== Islet cell autoantigen 1 (Ica1), Mus musculus ==

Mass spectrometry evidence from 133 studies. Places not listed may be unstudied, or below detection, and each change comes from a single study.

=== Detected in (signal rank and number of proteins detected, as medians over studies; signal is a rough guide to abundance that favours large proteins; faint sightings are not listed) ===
* subcutaneous white adipose tissue — #260 of 6100 (1 study)
* podocytes — #1400 of 7400 (1 study)
* thalamus — #2000 of 8800 (1 study)
* gonadal adipose tissue — #1900 of 6400 (1 study)
* B16-F10 cells — #2000 of 7400 (1 study)
* midbrain — #1700 of 5100 (1 study)
* primary neurons — #2400 of 9200 (1 study)
* skeletal muscle — #2200 of 6100 (2 studies, 870 to 3500)
* pancreatic islets — #2400 of 7200 (4 studies, 1400 to 2700)
* pancreas — #2500 of 7400 (2 studies, 2200 to 2800)
* prefrontal cortex — #2200 of 5600 (4 studies, 2100 to 2800)
* blood progenitor cells — #2700 of 8300 (1 study)
* cerebral cortex — #2400 of 6300 (11 studies, middle half 2200 to 2900)
* brain — #2300 of 6000 (25 studies, middle half 2000 to 3000)
* hippocampal neurons — #2600 of 7300 (2 studies, 220 to 5100)
* MIN6 cells — #2400 of 5600 (2 studies, 2000 to 2900)
* striatum — #2500 of 6100 (6 studies, 1600 to 3300)
* cultured hippocampal neurons — #2200 of 4400 (1 study)
* stomach — #3100 of 7700 (3 studies, 2400 to 3900)
* hippocampus — #2500 of 5000 (26 studies, middle half 2300 to 2800)
* sublingual gland — #2300 of 3900 (1 study)
* nucleus accumbens — #2700 of 5400 (1 study)
* colon epithelial cells — #3000 of 6200 (2 studies, 2600 to 3300)
* Paneth cells (Mus musculus with Salmonella enterica) — #2600 of 4600 (1 study)
* B16 cells — #2900 of 5600 (1 study)
* lung — #3400 of 7700 (2 studies, 3300 to 3400)
* Paneth cells — #2600 of 4600 (1 study)
* cancer-associated fibroblasts — #2900 of 5500 (1 study)
* submandibular gland — #2400 of 3600 (1 study)
* hypothalamus — #3200 of 6300 (5 studies, 2100 to 3600)
* left atrium — #2900 of 5300 (2 studies, 2900 to 3000)
* colon epithelium (Mus musculus with Citrobacter rodentium) — #3200 of 6300 (1 study)
* kidney — #4100 of 9400 (2 studies, 3300 to 4800)
* CD8+ T cells — #3800 of 7700 (2 studies, 2800 to 4700)
* right atrium — #3200 of 5500 (2 studies, 3100 to 3200)
* cortical neurons — #3500 of 6000 (5 studies, 1500 to 3900)
* large intestine — #4000 of 7300 (1 study)
* colon — #4600 of 9400 (2 studies, 4000 to 5100)
* liver — #5000 of 11000 (1 study)
* mIMCD3 cells — #3700 of 5400 (1 study)
* retina — #4200 of 7300 (1 study)
* NSC-34 cells — #4000 of 6300 (1 study)
* bEnd.3 cells — #3800 of 5600 (1 study)
* intestinal epithelial cells — #4400 of 7300 (1 study)
* Ba/F3 cells — #4000 of 5700 (1 study)
* cerebellum — #4400 of 6800 (2 studies, 4300 to 4400)
* distal colon — #4100 of 6000 (1 study)
* proximal colon — #4100 of 5900 (1 study)
* spermatogonia — #4600 of 7300 (1 study)
* small intestine — #4400 of 6900 (1 study)
* N9 microglia — #4300 of 6300 (1 study)
* dorsal root ganglion — #5400 of 8800 (2 studies)
* C2C12 cells — #4900 of 7200 (1 study)
* BV-2 cells — #5200 of 8100 (1 study)
* kidney glomerulus — #6000 of 8800 (1 study)
* glomeruli — #6300 of 9700 (1 study)
* embryonic fibroblasts — #6200 of 9000 (1 study)

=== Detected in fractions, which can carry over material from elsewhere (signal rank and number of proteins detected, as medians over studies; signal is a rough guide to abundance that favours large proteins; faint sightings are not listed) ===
* pancreas, peptide fraction (molecular weight cut-off filtrate) — #84 of 510 (1 study)
* brain, peptide fraction (molecular weight cut-off filtrate) — #170 of 630 (1 study)
* cerebral cortex, synaptoneurosomes — #2100 of 8600 (1 study)

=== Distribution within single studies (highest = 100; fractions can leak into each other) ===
* left atrium 100, right atrium 75, left ventricle 36, right ventricle 16
* brain 100, kidney 36, liver 32
* subcutaneous white adipose tissue 100, skeletal muscle 42, gonadal adipose tissue 9, stomach 6, down to large intestine 3
* dorsal spinal cord 100, dorsal root ganglion 28, sciatic nerve 20

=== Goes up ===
* day 3 vs day 0 of reprogramming, wild-type, in mouse embryonic fibroblasts and early iPSC colonies during reprogramming with Yamanaka factors: 2.1× (n=3)
* 2i + LIF medium vs serum + LIF medium, in 46C mouse embryonic stem cells: 1.7× (n=2)
* 14-week-old vs 4-week-old females, in sciatic nerve of C57BL/6J mice: 1.6× (n=3)

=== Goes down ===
* Zbed6 knockout vs wild type, in C2C12 mouse myoblast cells: 2×
* wild-type C. rodentium-attached cells (6 dpi) vs uninfected, in EpCAM+ colonic epithelial cells sorted from distal colon of C57BL/6 mice: 1.9× (n=3)
* CRM12 C. rodentium-attached cells (6 dpi) vs uninfected, in EpCAM+ colonic epithelial cells sorted from distal colon of C57BL/6 mice: 1.8× (n=3)
* CYLD-deficient vs wild-type, day 3 of reprogramming, in mouse embryonic fibroblasts and early iPSC colonies during reprogramming with Yamanaka factors: 1.8× (n=3)
* CYLD-deficient vs wild-type, day 4 of reprogramming, in mouse embryonic fibroblasts and early iPSC colonies during reprogramming with Yamanaka factors: 1.6× (n=3)
* 4 weeks vs 1 week of age, in kidney of C57BL/6J mice: 2.6× (n=10)
* zygotene vs leptotene spermatocytes, in sorted male germ cells from mouse testis: 2× (n=3)
* Mov10l1 conditional knockout vs littermate control, in testes of adult mice: 2.2× (n=5)

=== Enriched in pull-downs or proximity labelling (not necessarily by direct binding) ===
* PSD95 turboID vs no turboID, in streptavidin pull-downs of biotinylated proteins from mouse cortical neurons: 2.3× (n=2)
* PSD-targeted TurboID vs no TurboID, in streptavidin pull-downs from somatosensory cortex of Tlx3-Cre mice (layer 5 IT neurons): quantified only in Tlx3 PSD (n=2)
* PSD-targeted TurboID vs no TurboID, in streptavidin pull-downs from somatosensory cortex of Sim1-Cre mice (layer 5 PT neurons): quantified only in Sim1 PSD (n=2)
* Anxa1-Cre APEX2 pull-down vs Cre-negative control, Lrrk2 G2019S vehicle, in streptavidin pull-downs of APEX2-biotinylated proteins from the striatum of adult mice with Anxa1-Cre-targeted dopamine axons: quantified only in G2019S vehicle (n=3)

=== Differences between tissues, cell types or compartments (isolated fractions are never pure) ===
* cerebellum vs frontal cortex, in Mus musculus: 1.9× lower (n=8)
* dorsal spinal cord vs dorsal root ganglia, in Mus musculus: 3.6× higher (n=6)
* kidney vs brain, in Mus musculus: 2.9× lower (n=2)
* left atrium vs left ventricle, in heart tissue of mice: 2.4× higher (n=3)
* liver vs brain, in Mus musculus: 3.2× lower (n=2)
* right atrium vs right ventricle, in heart tissue of mice: 4.4× higher (n=3)

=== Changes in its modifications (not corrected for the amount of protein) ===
* S302 phosphorylation (P97411): high KCl (56 mM, 5 min) vs low KCl (5.6 mM, 5 min), in cultured hippocampal neurons from mouse embryos (DIV21): 2.1× higher (n=4)
* S324 phosphorylation (P97411): pilocarpine-induced status epilepticus vs mock treatment, both 4 h after, diazepam given to both, in hippocampus of adult male C57BL/6N mice: 1.4× lower (n=4)